**4-Hydroxyphenylacetylglutamine**

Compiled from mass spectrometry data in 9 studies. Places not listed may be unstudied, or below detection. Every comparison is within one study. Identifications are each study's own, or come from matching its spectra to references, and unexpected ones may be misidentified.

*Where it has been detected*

- blood plasma (Homo sapiens)  7 studies
- urine (Homo sapiens)  2 studies
- blood serum (Homo sapiens)  1 study
- blood serum (Homo sapiens with Plasmodium falciparum)  1 study